## Rattus norvegicus X-ray repair cross-complementing protein 5 (Xrcc5)

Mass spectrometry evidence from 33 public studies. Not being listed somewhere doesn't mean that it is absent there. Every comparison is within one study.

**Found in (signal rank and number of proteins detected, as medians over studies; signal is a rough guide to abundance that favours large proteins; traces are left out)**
heart primordium [no. 1300 of 7200 (1 study)]
neurointermediate lobe of pituitary [no. 1500 of 7400 (2 studies, 1000 to 2000)]
PC12 cells [no. 1100 of 3700 (2 studies, 940 to 1300)]
primitive heart tube [no. 1600 of 7100 (1 study)]
cultured neuronal cells [no. 1700 of 6300 (1 study)]
thymus [no. 1400 of 3800 (1 study)]
bone marrow mesenchymal stromal cells [no. 2100 of 7300 (1 study)]
spinal cord [no. 2000 of 6700 (2 studies, 630 to 3500)]
prostate [no. 1600 of 3900 (1 study)]
NR8383 cells [no. 2100 of 6000 (1 study)]
INS-1 cells [no. 1900 of 5000 (1 study)]
kidney [no. 2500 of 7600 (2 studies, 2100 to 2900)]
INS-1E cells [no. 3400 of 10000 (1 study)]
astrocytes [no. 2100 of 3700 (1 study)]
cerebellar white matter [no. 2500 of 4900 (1 study)]
R28 cells [no. 2300 of 4200 (1 study)]
liver [no. 2500 of 4600 (3 studies, 1600 to 2600)]
trigeminal ganglion [no. 2600 of 4800 (1 study)]
RCS cells [no. 2200 of 3400 (1 study)]
Sertoli cells [no. 2600 of 4400 (1 study)]
glomerulus [no. 3400 of 6200 (1 study)]
cerebellum molecular layer [no. 3100 of 5100 (1 study)]
submandibular gland [no. 3000 of 4700 (1 study)]
spermatocytes [no. 2900 of 4300 (1 study)]
hippocampus [no. 4200 of 8500 (2 studies, 3300 to 5000)]
kidney tubules [no. 3500 of 5900 (1 study)]
frontal cortex [no. 4000 of 6700 (1 study)]
right atrium [no. 3700 of 5700 (1 study)]
heart [no. 4000 of 6500 (2 studies, 3800 to 4200)]
cardiomyocytes [no. 3800 of 5500 (1 study)]

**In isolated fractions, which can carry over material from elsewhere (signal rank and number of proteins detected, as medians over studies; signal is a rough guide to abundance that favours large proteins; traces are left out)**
liver, microsomes [no. 1300 of 5400 (1 study)]

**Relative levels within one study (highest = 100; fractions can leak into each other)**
fractions of INS-1E cells: cytoplasm 100, whole 74, membranes 65, nucleus 29

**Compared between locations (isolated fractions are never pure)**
Rattus norvegicus INS-1E cells; nucleus vs total lysate: 2.6× lower (n=3)